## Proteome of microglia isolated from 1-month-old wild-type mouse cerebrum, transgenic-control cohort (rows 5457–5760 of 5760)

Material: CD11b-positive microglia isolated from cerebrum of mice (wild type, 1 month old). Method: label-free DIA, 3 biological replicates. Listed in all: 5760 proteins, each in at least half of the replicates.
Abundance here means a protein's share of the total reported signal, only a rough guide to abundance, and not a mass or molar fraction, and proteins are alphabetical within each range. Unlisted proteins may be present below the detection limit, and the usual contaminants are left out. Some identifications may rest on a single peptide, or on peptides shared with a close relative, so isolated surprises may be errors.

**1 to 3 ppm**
Acylphosphatase-2 (Acyp2)
Adenylate cyclase type 9 (Adcy9)
Beta-adducin (Add2)
Hydroxyacid-oxoacid transhydrogenase, mitochondrial (Adhfe1)
Arf-GAP with GTPase, ANK repeat and PH domain-containing protein 2 (Agap2)
A-kinase anchor protein 9 (Akap9)
APC membrane recruitment protein 2 (Amer2)
Archaemetzincin-2 (Amz2)
Ankyrin-1 (Ank1)
AP-4 complex subunit epsilon-1 (Ap4e1)
Aquaporin-4 (Aqp4)
Rho GTPase-activating protein 35 (Arhgap35)
ADP-ribosylation factor-like protein 2-binding protein (Arl2bp)
Splicing regulator ARVCF (Arvcf)
Adipocyte-related X-chromosome expressed sequence 1 (Arxes1/Arxes2)
Phospholipid-transporting ATPase IH (Atp11a)
Probable phospholipid-transporting ATPase IIA (Atp9a)
Ataxin-2 (Atxn2)
BAR/IMD domain-containing adapter protein 2 (Baiap2)
Basal cell adhesion molecule (Bcam)
B-cell lymphoma/leukemia 11B (Bcl11b)
BolA-like protein 3 (Bola3)
Ribosome biogenesis protein BRX1 homolog (Brix1)
Seipin (Bscl2)
CDK2-associated and cullin domain-containing protein 1 (Cacul1)
Cell adhesion molecule 2 (Cadm2)
Coiled-coil domain-containing protein 57 (Ccdc57)
CD302 antigen (Cd302)
CD99 antigen-like protein 2 (Cd99l2)
Cyclin-dependent kinase 11B (Cdk11b)
Cyclin-dependent kinase 13 (Cdk13)
Cyclin-dependent kinase 7 (Cdk7)
Centrosomal protein of 41 kDa (Cep41)
Coiled-coil-helix-coiled-coil-helix domain-containing protein 7 (Chchd7)
Carbohydrate sulfotransferase 12 (Chst12)
Calponin-3 (Cnn3)
Cytochrome c oxidase subunit 7A1, mitochondrial (Cox7a1)
Cytochrome c oxidase subunit 7B, mitochondrial (Cox7b)
Casein kinase I isoform epsilon (Csnk1e)
Cytoplasmic FMR1-interacting protein 2 (Cyfip2)
Lanosterol 14-alpha demethylase (Cyp51a1)
ATP-dependent DNA helicase DDX31 (Ddx31)
ATP-dependent RNA helicase DHX30 (Dhx30)
Putative ATP-dependent RNA helicase DHX57 (Dhx57)
GTP-binding protein Di-Ras2 (Diras2)
Deoxynucleotidyltransferase terminal-interacting protein 1 (Dnttip1)
Dedicator of cytokinesis protein 9 (Dock9)
Dolichol kinase (Dolk)
2-(3-amino-3-carboxypropyl)histidine synthase subunit 2 (Dph2)
Emopamil-binding protein-like (Ebpl)
Probable RNA-binding protein EIF1AD (Eif1ad)
Embigin (Emb)
Glutamyl aminopeptidase (Enpep)
Band 4.1-like protein 1 (Epb41l1)
EPM2A-interacting protein 1 (Epm2aip1)
DNA excision repair protein ERCC-1 (Ercc1)
Exonuclease 3'-5' domain-containing protein 2 (Exd2)
Constitutive coactivator of peroxisome proliferator-activated receptor gamma (Fam120b)
Filamin-binding LIM protein 1 (Fblim1)
F-box only protein 21 (Fbxo21)
Fibroblast growth factor 1 (Fgf1)
Filamin A-interacting protein 1-like (Filip1l)
Flt3-interacting zinc finger protein 1 (Fiz1)
Ferritin heavy chain (Fth1)
Transcriptional repressor p66 alpha (Gatad2a)
Guanine nucleotide-binding protein-like 3 (Gnl3)
Golgin subfamily A member 4 (Golga4)
Golgi phosphoprotein 3-like (Golph3l)
Glutathione S-transferase Mu 2 (Gstm2)
General transcription factor 3C polypeptide 1 (Gtf3c1)
Histone deacetylase 5 (Hdac5)
Homocysteine-responsive endoplasmic reticulum-resident ubiquitin-like domain member 1 protein (Herpud1)
Homeobox-containing protein 1 (Hmbox1)
High mobility group protein 20A (Hmg20a)
Homer protein homolog 1 (Homer1)
Serine protease HTRA1 (Htra1)
Hyccin 2 (Hycc2)
Zinc finger protein Aiolos (Ikzf3)
Inhibitor of growth protein 4 (Ing4)
Integrator complex subunit 1 (Ints1)
Integrin alpha-7 (Itga7)
Junctional adhesion molecule B (Jam2)
Kinesin heavy chain isoform 5A (Kif5a)
Leukocyte receptor cluster member 8 homolog (Leng8)
Leukemia inhibitory factor receptor (Lifr)
Protein LRATD1 (Lratd1)
Lanosterol synthase (Lss)
Repressor of RNA polymerase III transcription MAF1 homolog (Maf1)
Membrane-associated guanylate kinase, WW and PDZ domain-containing protein 1 (Magi1)
Microtubule-associated protein 2 (Map2)
Methionine--tRNA ligase, mitochondrial (Mars2)
Microtubule-associated serine/threonine-protein kinase 1 (Mast1)
Mediator of RNA polymerase II transcription subunit 15 (Med15)
Mediator of RNA polymerase II transcription subunit 17 (Med17)
Mediator of RNA polymerase II transcription subunit 23 (Med23)
Mediator of RNA polymerase II transcription subunit 4 (Med4)
tRNA (guanine-N(7)-)-methyltransferase (Mettl1)
Microfibrillar-associated protein 1 (Mfap1)
Putative helicase MOV-10 (Mov10)
Large ribosomal subunit protein uL24m (Mrpl24)
Large ribosomal subunit protein mL43 (Mrpl43)
Small ribosomal subunit protein mS40 (Mrps18b)
Microtubule cross-linking factor 3 (Mtcl3)
Mitochondrial ribosome-associated GTPase 1 (Mtg1)
NEDD4-binding protein 1 (N4bp1)
Asparaginyl-tRNA synthetase (Nars2)
RNA cytidine acetyltransferase (Nat10)
Nibrin (Nbn)
Neurocan core protein (Ncan)
Nuclear receptor coactivator 2 (Ncoa2)
Nuclear receptor coactivator 3 (Ncoa3)
Nidogen-1 (Nid1)
Notchless protein homolog 1 (Nle1)
GATOR1 complex protein NPRL2 (Nprl2)
Neurogranin (Nrgn)
Prolyl 3-hydroxylase OGFOD1 (Ogfod1)
N-glycosylase/DNA lyase (Ogg1)
Oxysterol-binding protein-related protein 3 (Osbpl3)
Inactive tyrosine-protein kinase PEAK1 (Peak1)
PHD finger protein 24 (Phf24)
Phosphorylase b kinase regulatory subunit alpha, skeletal muscle isoform (Phka1)
GPI alpha-1,2-mannosyltransferase 3 (Pigb)
Plastin-1 (Pls1)
DNA polymerase lambda (Poll)
RING-type E3 ubiquitin-protein ligase PPIL2 (Ppil2)
Protein phosphatase 1 regulatory subunit 14A (Ppp1r14a)
PH and SEC7 domain-containing protein 4 (Psd4)
UPF0489 protein C5orf22 homolog (Q8BGC1)
Uncharacterized protein KIAA1143 homolog (Q8K039)
Queuine tRNA-ribosyltransferase accessory subunit 2 (Qtrt2)
R3H and coiled-coil domain-containing protein 1 (R3hcc1)
Ras-related protein Rab-3B (Rab3b)
Ras-related protein Rab-40B (Rab40b)
Rap guanine nucleotide exchange factor 5 (Rapgef5)
Retinol-binding protein 1 (Rbp1)
RING finger and CHY zinc finger domain-containing protein 1 (Rchy1)
Receptor expression-enhancing protein 2 (Reep2)
Regulatory factor X-associated protein (Rfxap)
Regulator of G-protein signaling 22 (Rgs22)
Regulator of G-protein signaling 7 (Rgs7)
RAD50-interacting protein 1 (Rint1)
RING finger protein 11 (Rnf11)
E3 ubiquitin-protein ligase RNF13 (Rnf13)
E3 ubiquitin ligase Rnf157 (Rnf157/Mgrn1)
E3 ubiquitin-protein ligase RNF170 (Rnf170)
Rabphilin-3A (Rph3a)
Ribonuclease P protein subunit p38 (Rpp38)
RRP12-like protein (Rrp12)
RING finger and SPRY domain-containing protein 1 (Rspry1)
RUN and FYVE domain-containing protein 2 (Rufy2)
SAC3 domain-containing protein 1 (Sac3d1)
Histone deacetylase complex subunit SAP30L (Sap30l)
Neuroendocrine protein 7B2 (Scg5)
SH3 and PX domain-containing protein 2B (Sh3pxd2b)
SH3KBP1-binding protein 1 (Shkbp1)
NAD-dependent protein deacetylase sirtuin-7 (Sirt7)
Lysosomal proton-coupled steroid conjugate and bile acid symporter SLC46A3 (Slc46a3)
Mitochondrial sodium/calcium exchanger protein (Slc8b1)
SWI/SNF-related matrix-associated actin-dependent regulator of chromatin subfamily A-like protein 1 (Smarcal1)
SWI/SNF-related matrix-associated actin-dependent regulator of chromatin subfamily D member 1 (Smarcd1)
Telomerase-binding protein EST1A (Smg6)
Nonsense-mediated mRNA decay factor SMG8 (Smg8)
Sorbin and SH3 domain-containing protein 1 (Sorbs1)
Transcription factor Sp3 (Sp3)
Testican-1 (Spock1)
Stromal interaction molecule 2 (Stim2)
Serine/threonine-protein kinase 17B (Stk17b)
Syntaxin-binding protein 5-like (Stxbp5l)
Sin3 histone deacetylase corepressor complex component SDS3 (Suds3)
Surfeit locus protein 6 (Surf6)
Transcription initiation factor TFIID subunit 6 (Taf6)
Transcription initiation factor TFIID subunit 8 (Taf8)
T-cell acute lymphocytic leukemia protein 1 homolog (Tal1)
Transport and Golgi organization protein 6 homolog (Tango6)
Transcription elongation factor A protein-like 5 (Tceal5)
Tyrosine-protein kinase Tec (Tec)
U6 snRNA (guanine-N(2))-methyltransferase THUMPD2 (Thumpd2)
Mitochondrial import inner membrane translocase subunit Tim21 (Timm21)
Serine/threonine-protein kinase tousled-like 2 (Tlk2)
Trimeric intracellular cation channel type A (Tmem38a)
Tumor necrosis factor receptor superfamily member 21 (Tnfrsf21)
Trinucleotide repeat-containing gene 6B protein (Tnrc6b)
TNF receptor-associated factor 6 (Traf6)
Transcription intermediary factor 1-alpha (Trim24)
TRIO and F-actin-binding protein (Triobp)
tRNA (guanine(26)-N(2))-dimethyltransferase (Trmt1)
Transformation/transcription domain-associated protein (Trrap)
TELO2-interacting protein 1 homolog (Tti1)
Gamma-tubulin complex component 5 (Tubgcp5)
S-adenosyl-L-methionine-dependent tRNA 4-demethylwyosine synthase TYW1 (Tyw1)
UDP-glucose 6-dehydrogenase (Ugdh)
Ubiquinol-cytochrome c reductase complex assembly factor 5 (Uqcc5)
Ubiquitin carboxyl-terminal hydrolase 11 (Usp11)
WD repeat-containing protein 18 (Wdr18)
Wolframin (Wfs1)
Pre-mRNA-splicing factor SYF1 (Xab2)
E3 ubiquitin-protein ligase XIAP (Xiap)
DNA repair protein XRCC1 (Xrcc1)
Protein YIF1A (Yif1a)
Zinc finger CCCH domain-containing protein 13 (Zc3h13)
Zinc finger CCCH domain-containing protein 18 (Zc3h18)
Zinc finger protein 22 (Znf22)
Zinc finger protein 691 (Znf691)
Zinc finger protein 787 (Znf787)

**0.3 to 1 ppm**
Dol-P-Man:Man(5)GlcNAc(2)-PP-Dol alpha-1,3-mannosyltransferase (Alg3)
Anillin (Anln)
Adenomatous polyposis coli protein (Apc)
DNA dC->dU-editing enzyme APOBEC-3 (Apobec3)
Alpha-tubulin N-acetyltransferase 1 (Atat1)
Cell death regulator Aven (Aven)
Bridge-like lipid transfer protein family member 2 (Bltp2)
Voltage-dependent calcium channel subunit alpha-2/delta-1 (Cacna2d1)
CD177 antigen (Cd177)
B-cell receptor CD22 (Cd22)
Cadherin-13 (Cdh13)
Cholesin (Chlsn)
CKLF-like MARVEL transmembrane domain-containing protein 5 (Cmtm5)
Atypical kinase COQ8A, mitochondrial (Coq8a)
Cysteine-rich PDZ-binding protein (Cript)
Alpha-crystallin B chain (Cryab)
Aromatic-L-amino-acid decarboxylase (Ddc)
DEP domain-containing mTOR-interacting protein (Deptor)
DnaJ homolog subfamily B member 2 (Dnajb2)
DnaJ homolog subfamily C member 21 (Dnajc21)
EH domain-containing protein 3 (Ehd3)
Ectopic P granules protein 5 homolog (Epg5)
Ephrin type-A receptor 4 (Epha4)
Protein phosphatase EYA3 (Eya3)
Folliculin-interacting protein 2 (Fnip2)
Gamma-aminobutyric acid receptor subunit alpha-1 (Gabra1/Gabra5)
Guanine nucleotide-binding protein G(I)/G(S)/G(O) subunit gamma-11 (Gng11)
Protein GPR108 (Gpr108)
Glutathione S-transferase Mu 7 (Gstm7)
Granzyme A (Gzma)
Hematopoietically-expressed homeobox protein Hhex (Hhex)
Heat shock protein beta-1 (Hspb1)
SOSS complex subunit C (Inip)
Integrin beta-1-binding protein 1 (Itgb1bp1)
Kinase suppressor of Ras 1 (Ksr1)
Limbic system-associated membrane protein (Lsamp)
Protein MANBAL (Manbal)
DNA replication licensing factor MCM2 (Mcm2)
Mediator of RNA polymerase II transcription subunit 11 (Med11)
Mediator of RNA polymerase II transcription subunit 12 (Med12)
Mitoguardin 1 (Miga1)
Large ribosomal subunit protein uL22m (Mrpl22)
Large ribosomal subunit protein bL33m (Mrpl33)
Small ribosomal subunit protein uS3m (Mrps24)
Metallothionein-1 (Mt1)
Musculoskeletal embryonic nuclear protein 1 (Mustn1)
Histone-lysine N-methyltransferase NSD3 (Nsd3)
PHD finger protein 6 (Phf6)
RNA-binding protein PNO1 (Pno1)
Mitochondrial protein C2orf69 homolog (Q9D9H8)
RNA-binding protein with multiple splicing 2 (Rbpms2/Rbpms)
RELT-like protein 1 (Rell1)
Replication factor C subunit 1 (Rfc1)
Replication factor C subunit 2 (Rfc2)
Inactive rhomboid protein 1 (Rhbdf1)
Telomere-associated protein RIF1 (Rif1)
Large ribosomal subunit protein eL37 (Rpl37)
Ribosomal RNA processing protein 1 homolog B (Rrp1b)
Runt-related transcription factor 1 (Runx1)
Protein SCAI (Scai)
Protein transport protein Sec61 subunit alpha isoform 2 (Sec61a2)
Histone-lysine N-methyltransferase SETD2 (Setd2)
SH3 domain-binding glutamic acid-rich-like protein 2 (Sh3bgrl2)
Neutral amino acid transporter A (Slc1a4)
Asc-type amino acid transporter 1 (Slc7a10)
Nonsense-mediated mRNA decay factor SMG7 (Smg7)
SRSF protein kinase 1 (Srpk1)
Single-stranded DNA-binding protein 2 (Ssbp2/Ssbp3)
Protein stum homolog (Stum)
Sulfotransferase 4A1 (Sult4a1)
Transcription initiation factor TFIID subunit 2 (Taf2)
TBC1 domain family member 2B (Tbc1d2b)
Transcription elongation factor A protein-like 3 (Tceal3)
Tight junction-associated protein 1 (Tjap1)
Toll-like receptor 12 (Tlr12)
Transmembrane protein 164 (Tmem164)
Vacuolar ATPase assembly protein VMA12 (Vma12)
WW domain-containing adapter protein with coiled-coil (Wac)
YTH domain-containing family protein 1 (Ythdf1)
Palmitoyltransferase ZDHHC6 (Zdhhc6)
mRNA decay activator protein ZFP36L2 (Zfp36l2)
Zinc finger protein 24 (Znf24)
Zinc finger protein 335 (Znf335)
Zinc finger protein 652 (Znf652)

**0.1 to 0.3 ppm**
F-box only protein 28 (Fbxo28)
G-protein coupled receptor 35 (Gpr35)
KICSTOR subunit 2 (Kics2)
Laminin subunit alpha-1 (Lama1)
Laminin subunit alpha-5 (Lama5)
DNA-directed RNA polymerase I subunit RPA34 (Polr1g)
POU domain, class 5, transcription factor 2 (Pou5f2)
Pleiotrophin (Ptn)
Plasminogen activator inhibitor 2, macrophage (Serpinb2)
Transmembrane and coiled-coil domain-containing protein 3 (Tmco3)
Ubiquitin-ribosomal protein eL40 fusion protein (Uba52)
Zinc finger MYM-type protein 4 (Zmym4)
Zinc finger protein 703 (Znf703)

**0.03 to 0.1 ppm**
Shiftless antiviral inhibitor of ribosomal frameshifting protein homolog (Shfl)
Serum response factor-binding protein 1 (Srfbp1)
Zinc finger protein 148 (Znf148)